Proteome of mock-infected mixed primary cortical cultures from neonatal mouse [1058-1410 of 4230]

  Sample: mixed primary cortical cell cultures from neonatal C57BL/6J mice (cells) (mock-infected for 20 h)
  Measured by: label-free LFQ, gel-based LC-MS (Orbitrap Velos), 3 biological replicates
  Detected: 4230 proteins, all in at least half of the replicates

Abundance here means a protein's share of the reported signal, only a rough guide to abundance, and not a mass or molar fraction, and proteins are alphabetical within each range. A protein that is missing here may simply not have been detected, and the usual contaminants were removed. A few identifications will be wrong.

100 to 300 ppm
  Acetoacetyl-CoA synthetase (Aacs)
  Plasma membrane calcium-transporting ATPase 1 (Atp2b1)
  Girdin (Ccdc88a)
  COP9 signalosome complex subunit 2 (Cops2)
  COP9 signalosome complex subunit 5 (Cops5)
  Eukaryotic translation initiation factor 6 (Eif6)
  Epidermal growth factor receptor substrate 15-like 1 (Eps15l1)
  RNA-binding protein EWS (Ewsr1)
  Protein flightless-1 homolog (Flii)
  Glutamate--cysteine ligase regulatory subunit (Gclm)
  Ganglioside-induced differentiation-associated protein 1-like 1 (Gdap1l1)
  Gephyrin (Gphn)
  Heterogeneous nuclear ribonucleoprotein H3 (Hnrnph3)
  Inactive hydroxysteroid dehydrogenase-like protein 1 (Hsdl1)
  Cation-dependent mannose-6-phosphate receptor (M6pr)
  MYG1 exonuclease (Myg1)
  NADH dehydrogenase [ubiquinone] 1 subunit C2 (Ndufc2)
  PDZ and LIM domain protein 5 (Pdlim5)
  GPI-anchor transamidase component PIGS (Pigs)
  Large ribosomal subunit protein eL38 (Rpl38)
  Large ribosomal subunit protein P1 (Rplp1)
  Small ribosomal subunit protein eS19 (Rps19)
  SERPINE1 mRNA-binding protein 1 (Serbp1)
  Thy-1 membrane glycoprotein (Thy1)
  Tight junction protein 1 (Tjp1)
  Transmembrane emp24 domain-containing protein 4 (Tmed4)
  Thioredoxin domain-containing protein 12 (Txndc12)
  Ubiquitin carboxyl-terminal hydrolase 14 (Usp14)
  Xaa-Pro aminopeptidase 1 (Xpnpep1)

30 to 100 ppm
  ATP-binding cassette sub-family B member 6 (Abcb6)
  ATP-binding cassette sub-family E member 1 (Abce1)
  Acetyl-CoA carboxylase 1 (Acaca)
  Acyl-coenzyme A thioesterase 13 (Acot13)
  Long-chain-fatty-acid--CoA ligase 6 (Acsl6)
  Actin-like protein 6A (Actl6a)
  Actin-related protein 10 (Actr10)
  Acylphosphatase-1 (Acyp1)
  Adenosine kinase (Adk)
  ADP-ribosylhydrolase ARH1 (Adprh)
  Aminoacyl tRNA synthase complex-interacting multifunctional protein 1 (Aimp1)
  Adenylate kinase isoenzyme 1 (Ak1)
  Aflatoxin B1 aldehyde reductase member 2 (Akr7a2)
  Delta-aminolevulinic acid dehydratase (Alad)
  CD166 antigen (Alcam)
  4-trimethylaminobutyraldehyde dehydrogenase (Aldh9a1)
  THO complex subunit 4 (Alyref/Alyref2)
  AMP deaminase 3 (Ampd3)
  Amphiphysin (Amph)
  Aminomethyltransferase, mitochondrial (Amt)
  Rabankyrin-5 (Ankfy1)
  Annexin A4 (Anxa4)
  Acylamino-acid-releasing enzyme (Apeh)
  Rho GTPase-activating protein 5 (Arhgap5)
  Rho guanine nucleotide exchange factor 7 (Arhgef7)
  ADP-ribosylation factor-like protein 8B (Arl8b)
  Actin-related protein 2/3 complex subunit 5-like protein (Arpc5l)
  Arylsulfatase A (Arsa)
  Asparagine synthetase [glutamine-hydrolyzing] (Asns)
  Copper transport protein ATOX1 (Atox1)
  ATP synthase F(0) complex subunit j, mitochondrial (Atp5mj)
  V-type proton ATPase 16 kDa proteolipid subunit c (Atp6v0c)
  V-type proton ATPase subunit D (Atp6v1d)
  V-type proton ATPase subunit G 1 (Atp6v1g1)
  Large proline-rich protein BAG6 (Bag6)
  Bcl-2-like protein 13 (Bcl2l13)
  Golgi-resident adenosine 3',5'-bisphosphate 3'-phosphatase (Bpnt2)
  BRO1 domain-containing protein BROX (Brox)
  Transcription factor BTF3 (Btf3)
  Transcription factor BTF3 homolog 4 (Btf3l4)
  eIF5-mimic protein 1 (Bzw2)
  Complement C3 (C3)
  Cell adhesion molecule 4 (Cadm4)
  Calcium/calmodulin-dependent protein kinase type II subunit delta (Camk2d)
  Adenylyl cyclase-associated protein 2 (Cap2)
  Calcium-regulated heat stable protein 1 (Carhsp1)
  Peripheral plasma membrane protein CASK (Cask)
  Chromobox protein homolog 1 (Cbx1)
  Cyclin-dependent kinase 1 (Cdk1)
  CUGBP Elav-like family member 2 (Celf2)
  Centromere protein V (Cenpv)
  Neural cell adhesion molecule L1-like protein (Chl1)
  Cold-inducible RNA-binding protein (Cirbp)
  Creatine kinase U-type, mitochondrial (Ckmt1)
  CLIP-associating protein 1 (Clasp1)
  CCR4-NOT transcription complex subunit 1 (Cnot1)
  2',3'-cyclic-nucleotide 3'-phosphodiesterase (Cnp)
  Contactin-1 (Cntn1)
  Catechol O-methyltransferase (Comt)
  COP9 signalosome complex subunit 7a (Cops7a)
  COP9 signalosome complex subunit 8 (Cops8)
  Ubiquinone biosynthesis protein COQ9, mitochondrial (Coq9)
  Cytochrome c oxidase subunit 7A2, mitochondrial (Cox7a2)
  Ceruloplasmin (Cp)
  Carboxypeptidase D (Cpd)
  Cleavage and polyadenylation specificity factor subunit 6 (Cpsf6)
  Carnitine O-palmitoyltransferase 1, liver isoform (Cpt1a)
  Rootletin (Crocc)
  Peroxisomal carnitine O-octanoyltransferase (Crot)
  Quinone oxidoreductase (Cryz)
  Quinone oxidoreductase-like protein 1 (Cryzl1)
  Casein kinase II subunit alpha' (Csnk2a2)
  Casein kinase II subunit beta (Csnk2b)
  Cathepsin Z (Ctsz)
  Src substrate cortactin (Cttn)
  CXXC motif containing zinc binding protein (Czib)
  Dynactin subunit 4 (Dctn4)
  Probable ATP-dependent RNA helicase DDX23 (Ddx23)
  Dihydrofolate reductase (Dhfr)
  Dihydroorotate dehydrogenase (quinone), mitochondrial (Dhodh)
  Dehydrogenase/reductase SDR family member 4 (Dhrs4)
  DnaJ heat shock protein family (Hsp40) member C13 (Dnajc13)
  DnaJ homolog subfamily C member 7 (Dnajc7)
  DNA (cytosine-5)-methyltransferase 1 (Dnmt1)
  Dedicator of cytokinesis protein 7 (Dock7)
  Dynein light chain 1, cytoplasmic (Dynll1)
  EH domain-containing protein 1 (Ehd1)
  Eukaryotic translation initiation factor 1A, X-chromosomal (Eif1ax/Eif1a)
  Eukaryotic translation initiation factor 3 subunit D (Eif3d)
  Eukaryotic translation initiation factor 3 subunit G (Eif3g)
  Eukaryotic translation initiation factor 3 subunit H (Eif3h)
  Eukaryotic translation initiation factor 4B (Eif4b)
  Eukaryotic translation initiation factor 4H (Eif4h)
  Eukaryotic translation initiation factor 5B (Eif5b)
  Elongin-C (Eloc)
  Endoplasmic reticulum membrane protein complex subunit 7 (Emc7)
  ER membrane protein complex subunit 8 (Emc8)
  ELKS/Rab6-interacting/CAST family member 1 (Erc1)
  Eukaryotic peptide chain release factor subunit 1 (Etf1)
  Nuclease EXOG, mitochondrial (Exog)
  Acyl-CoA 6-desaturase (Fads2)
  Protein FAM98B (Fam98b)
  Phenylalanine--tRNA ligase alpha subunit (Farsa)
  Fermitin family homolog 2 (Fermt2)
  Flotillin-2 (Flot2)
  RNA-binding protein FXR1 (Fxr1)
  FXYD domain-containing ion transport regulator 6 (Fxyd6)
  Lysosomal alpha-glucosidase (Gaa)
  Polypeptide N-acetylgalactosaminyltransferase 2 (Galnt2)
  Trifunctional purine biosynthetic protein adenosine-3 (Gart)
  Glutamine amidotransferase-like class 1 domain-containing protein 1 (Gatd1)
  1,4-alpha-glucan-branching enzyme (Gbe1)
  Ganglioside-induced differentiation-associated protein 1 (Gdap1)
  Guanine nucleotide-binding protein subunit alpha-11 (Gna11)
  Guanine nucleotide-binding protein subunit alpha-13 (Gna13)
  Guanine nucleotide-binding protein G(s) subunit alpha isoforms short (Gnas)
  Guanine nucleotide-binding protein G(I)/G(S)/G(O) subunit gamma-2 (Gng2)
  Golgin B1 (Golgb1)
  Glycerol-3-phosphate dehydrogenase 1-like protein (Gpd1l)
  Glycogen synthase kinase-3 beta (Gsk3b)
  Glutathione synthetase (Gss)
  Maleylacetoacetate isomerase (Gstz1)
  Guanylate kinase (Guk1)
  Very-long-chain (3R)-3-hydroxyacyl-CoA dehydratase 3 (Hacd3)
  Host cell factor 1 (Hcfc1)
  Vigilin (Hdlbp)
  Beta-hexosaminidase subunit beta (Hexb)
  Heterogeneous nuclear ribonucleoprotein L-like (Hnrnpll)
  Heterogeneous nuclear ribonucleoprotein U-like protein 1 (Hnrnpul1)
  Protein Hook homolog 3 (Hook3)
  Importin-4 (Ipo4)
  Ras GTPase-activating-like protein IQGAP2 (Iqgap2)
  Integrin alpha-6 (Itga6)
  Inosine triphosphate pyrophosphatase (Itpa)
  Kinesin-like protein KIF2A (Kif2a)
  Kinesin heavy chain isoform 5C (Kif5c)
  Importin subunit alpha-3 (Kpna4)
  Keratin, type II cytoskeletal 8 (Krt8)
  Ragulator complex protein LAMTOR1 (Lamtor1)
  Ragulator complex protein LAMTOR3 (Lamtor3)
  LanC-like protein 2 (Lancl2)
  Leucine--tRNA ligase, cytoplasmic (Lars1)
  LIM and SH3 domain protein 1 (Lasp1)
  Galectin-3 (Lgals3)
  Protein lin-7 homolog C (Lin7c)
  Leucyl-cystinyl aminopeptidase (Lnpep)
  U6 snRNA-associated Sm-like protein LSm2 (Lsm2)
  U6 snRNA-associated Sm-like protein LSm3 (Lsm3)
  U6 snRNA-associated Sm-like protein LSm6 (Lsm6)
  U6 snRNA-associated Sm-like protein LSm8 (Lsm8)
  Lanosterol synthase (Lss)
  Microtubule-associated protein 1 light chain 3 beta (Map1lc3b)
  Mitogen-activated protein kinase 3 (Mapk3)
  Microtubule-associated protein RP/EB family member 2 (Mapre2)
  Methionine--tRNA ligase, cytoplasmic (Mars1)
  Methylcrotonoyl-CoA carboxylase beta chain, mitochondrial (Mccc2)
  DNA replication licensing factor MCM2 (Mcm2)
  DNA replication licensing factor MCM3 (Mcm3)
  DNA replication licensing factor MCM4 (Mcm4)
  DNA replication licensing factor MCM6 (Mcm6)
  NAD-dependent malic enzyme, mitochondrial (Me2)
  Mannosyl-oligosaccharide glucosidase (Mogs)
  Small ribosomal subunit protein mS27 (Mrps27)
  Mitochondrial peptide methionine sulfoxide reductase (Msra)
  Metallothionein-3 (Mt3)
  Metastasis-associated protein MTA2 (Mta2)
  NADH-ubiquinone oxidoreductase chain 4 (Mtnd4)
  Metaxin-2 (Mtx2)
  Myb-binding protein 1A (Mybbp1a)
  Myelin expression factor 2 (Myef2)
  Unconventional myosin-Va (Myo5a)
  N-alpha-acetyltransferase 15, NatA auxiliary subunit (Naa15)
  N-alpha-acetyltransferase 50 (Naa50)
  N-acetylneuraminate-9-phosphate synthase (Nans)
  Alpha-soluble NSF attachment protein (Napa)
  Beta-soluble NSF attachment protein (Napb)
  Asparagine--tRNA ligase, cytoplasmic (Nars1)
  ATP-dependent (S)-NAD(P)H-hydrate dehydratase (Naxd)
  Neurobeachin (Nbea)
  NADH dehydrogenase [ubiquinone] iron-sulfur protein 5 (Ndufs5)
  NADH dehydrogenase [ubiquinone] iron-sulfur protein 6, mitochondrial (Ndufs6)
  NADH dehydrogenase [ubiquinone] iron-sulfur protein 7, mitochondrial (Ndufs7)
  NADH dehydrogenase [ubiquinone] iron-sulfur protein 8, mitochondrial (Ndufs8)
  Nuclear factor 1 A-type (Nfia)
  NFU1 iron-sulfur cluster scaffold homolog, mitochondrial (Nfu1)
  NIF3-like protein 1 (Nif3l1)
  Nucleolar protein 56 (Nop56)
  Nucleolar protein 58 (Nop58)
  RNA-binding protein Nova-2 (Nova2)
  NPC intracellular cholesterol transporter 1 (Npc1)
  NAD(P)H dehydrogenase [quinone] 1 (Nqo1)
  Diphosphoinositol polyphosphate phosphohydrolase 1 (Nudt3)
  Nuclear pore complex protein Nup155 (Nup155)
  Protein O-GlcNAcase (Oga)
  Opioid binding protein/cell adhesion molecule-like (Opcml)
  Serine/threonine-protein kinase PAK 2 (Pak2)
  Palladin (Palld)
  Bifunctional 3'-phosphoadenosine 5'-phosphosulfate synthase 1 (Papss1)
  28 kDa heat- and acid-stable phosphoprotein (Pdap1)
  Programmed cell death 6-interacting protein (Pdcd6ip)
  Sister chromatid cohesion protein PDS5 homolog B (Pds5b)
  Xaa-Pro dipeptidase (Pepd)
  Phosphoribosylformylglycinamidine synthase (Pfas)
  Prefoldin subunit 2 (Pfdn2)
  Prefoldin subunit 4 (Pfdn4)
  Prefoldin subunit 5 (Pfdn5)
  Membrane-associated progesterone receptor component 2 (Pgrmc2)
  Phosphatidylinositol 3-kinase regulatory subunit alpha (Pik3r1)
  Phospholipase A-2-activating protein (Plaa)
  Putative phospholipase B-like 2 (Plbd2)
  Plasminogen receptor (KT) (Plgrkt)
  Pyridoxal phosphate homeostasis protein (Plpbp)
  Mitochondrial-processing peptidase subunit alpha (Pmpca)
  Purine nucleoside phosphorylase (Pnp)
  DNA-directed RNA polymerase II subunit RPB2 (Polr2b)
  Serum paraoxonase/arylesterase 2 (Pon2)
  Peptidyl-prolyl cis-trans isomerase C (Ppic)
  Peptidyl-prolyl cis-trans isomerase H (Ppih)
  Protein phosphatase 1G (Ppm1g)
  Serine/threonine-protein phosphatase PP1-gamma catalytic subunit (Ppp1cc)
  Serine/threonine-protein phosphatase 2A 56 kDa regulatory subunit (Ppp2r5d)
  Serine/threonine-protein phosphatase 2A 56 kDa regulatory subunit epsilon isoform (Ppp2r5e)
  Protein phosphatase 3 catalytic subunit alpha (Ppp3ca)
  Serine/threonine-protein phosphatase 5 (Ppp5c)
  Palmitoyl-protein thioesterase 1 (Ppt1)
  cAMP-dependent protein kinase type II-beta regulatory subunit (Prkar2b)
  Protein arginine N-methyltransferase 5 (Prmt5)
  Peroxiredoxin-like 2A (Prxl2a)
  Proteasome activator complex subunit 3 (Psme3)
  Small ribosomal subunit protein mS39 (Ptcd3)
  Prostaglandin E synthase 2 (Ptges2)
  Prostaglandin reductase 1 (Ptgr1)
  Peptidyl-tRNA hydrolase 2, mitochondrial (Ptrh2)
  Ran GTPase-activating protein 1 (Rangap1)
  Histone-binding protein RBBP7 (Rbbp7)
  RNA-binding protein 25 (Rbm25)
  Regulator of chromosome condensation (Rcc1)
  Retinaldehyde-binding protein 1 (Rlbp1)
  mRNA cap guanine-N(7) methyltransferase (Rnmt)
  RNA-binding protein Ro60 (RO60)
  Large ribosomal subunit protein uL22 (Rpl17)
  Large ribosomal subunit protein eL21 (Rpl21)
  Large ribosomal subunit protein uL24 (Rpl26)
  Large ribosomal subunit protein uL15 (Rpl27a)
  Large ribosomal subunit protein eL28 (Rpl28)
  Large ribosomal subunit protein eL32 (Rpl32)
  Small ribosomal subunit protein uS19 (Rps15)
  Small ribosomal subunit protein uS12 (Rps23)
  Small ribosomal subunit protein eS24 (Rps24)
  Ribonucleoside-diphosphate reductase large subunit (Rrm1)
  Protein RUFY3 (Rufy3)
  Sacsin (Sacs)
  Small COPII coat GTPase SAR1B (Sar1b)
  SAP domain-containing ribonucleoprotein (Sarnp)
  Signal peptidase complex catalytic subunit SEC11A (Sec11a)
  Septin-8 (Septin8)
  Splicing factor 1 (Sf1)
  Splicing factor 3B subunit 2 (Sf3b2)
  Shootin-1 (Shtn1)
  Neutral amino acid transporter A (Slc1a4)
  Electrogenic aspartate/glutamate antiporter SLC25A13, mitochondrial (Slc25a13)
  Mitochondrial glutamate carrier 1 (Slc25a22)
  SWI/SNF-related matrix-associated actin-dependent regulator of chromatin subfamily A member 4 (Smarca4)
  SWI/SNF-related matrix-associated actin-dependent regulator of chromatin subfamily A member 5 (Smarca5)
  Structural maintenance of chromosomes protein 4 (Smc4)
  Structural maintenance of chromosomes flexible hinge domain-containing protein 1 (Smchd1)
  Small nuclear ribonucleoprotein-associated protein B (Snrpb/Snrpn)
  Small nuclear ribonucleoprotein G (Snrpg)
  Sorting nexin-12 (Snx12)
  Sorbitol dehydrogenase (Sord)
  Sortilin-related receptor (Sorl1)
  Signal peptidase complex subunit 2 (Spcs2)
  SLIT-ROBO Rho GTPase-activating protein 2 (Srgap2)
  Sorcin (Sri)
  Serine/arginine-rich splicing factor 6 (Srsf6)
  Signal transducer and activator of transcription 3 (Stat3)
  Spermatid perinuclear RNA-binding protein (Strbp)
  Dolichyl-diphosphooligosaccharide--protein glycosyltransferase subunit STT3A (Stt3a)
  Dolichyl-diphosphooligosaccharide--protein glycosyltransferase subunit STT3B (Stt3b)
  Syntaxin-12 (Stx12)
  Transcription elongation factor SPT6 (Supt6h)
  Transgelin-3 (Tagln3)
  Tubulin-folding cofactor B (Tbcb)
  Transcription elongation factor A protein 1 (Tcea1)
  THUMP domain-containing protein 1 (Thumpd1)
  Mitochondrial import inner membrane translocase subunit Tim13 (Timm13)
  Mitochondrial import inner membrane translocase subunit TIM44 (Timm44)
  Mitochondrial import inner membrane translocase subunit TIM50 (Timm50)
  Mitochondrial import inner membrane translocase subunit Tim9 (Timm9)
  Tight junction protein 2 (Tjp2)
  Talin-2 (Tln2)
  Transmembrane 9 superfamily member 2 (Tm9sf2)
  Transmembrane 9 superfamily member 4 (Tm9sf4)
  Transmembrane emp24 domain-containing protein 2 (Tmed2)
  Transmembrane protein 65 (Tmem65)
  Thioredoxin-related transmembrane protein 1 (Tmx1)
  Thioredoxin-related transmembrane protein 4 (Tmx4)
  Transportin-1 (Tnpo1)
  Tenascin-R (Tnr)
  Toll-interacting protein (Tollip)
  TOM1-like protein 2 (Tom1l2)
  Mitochondrial import receptor subunit TOM22 homolog (Tomm22)
  Mitochondrial import receptor subunit TOM40 homolog (Tomm40)
  TP53-binding protein 1 (Tp53bp1)
  Tropomyosin alpha-1 chain (Tpm1)
  Trafficking protein particle complex subunit 3 (Trappc3)
  Tumor susceptibility gene 101 protein (Tsg101)
  Tetraspanin-3 (Tspan3)
  Tubulin beta-2A chain (Tubb2a)
  U2 snRNP-associated SURP motif-containing protein (U2surp)
  SUMO-activating enzyme subunit 2 (Uba2)
  SUMO-conjugating enzyme UBC9 (Ube2i)
  E3 ubiquitin-protein ligase UBR4 (Ubr4)
  Ubiquitin carboxyl-terminal hydrolase isozyme L3 (Uchl3/Uchl4)
  Ubiquitin-fold modifier-conjugating enzyme 1 (Ufc1)
  Cytochrome b-c1 complex subunit 6, mitochondrial (Uqcrh)
  Ubiquitin carboxyl-terminal hydrolase 9X (Usp9x)
  Prefoldin subunit 3 (Vbp1)
  Vacuolar protein sorting-associated protein 26A (Vps26a)
  Vacuolar protein sorting-associated protein VTA1 homolog (Vta1)
  WD repeat-containing protein 5 (Wdr5)
  Exportin-5 (Xpo5)
  YTH domain-containing family protein 2 (Ythdf2)
  BUB3-interacting and GLEBS motif-containing protein ZNF207 (Znf207)